## Oryctolagus cuniculus ATP1B3 (Sodium/potassium-transporting ATPase subunit beta-3)

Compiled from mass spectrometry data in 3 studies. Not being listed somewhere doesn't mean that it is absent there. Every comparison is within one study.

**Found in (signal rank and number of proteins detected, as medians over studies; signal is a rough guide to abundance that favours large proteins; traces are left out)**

* adipose-derived mesenchymal stem cells  #600 of 1800 (1 study)
* heart left ventricle  #930 of 4300 (1 study)
* liver  #610 of 1100 (1 study)
* liver (Oryctolagus cuniculus with Rabbit haemorrhagic disease virus)  #790 of 1200 (1 study)